**orf19.10251 – Putative phosphotransferase, Candida albicans**

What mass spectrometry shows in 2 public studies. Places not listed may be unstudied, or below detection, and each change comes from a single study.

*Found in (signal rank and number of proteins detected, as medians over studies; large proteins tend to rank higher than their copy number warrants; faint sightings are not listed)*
cultured cells  no. 770 of 3300 (1 study)
bone marrow-derived macrophages (Mus musculus with Candida albicans)  no. 3800 of 9300 (1 study)

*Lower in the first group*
YNB-NAG vs YNB minimal medium [Candida albicans SC5314 cells]: 2-fold (n=4)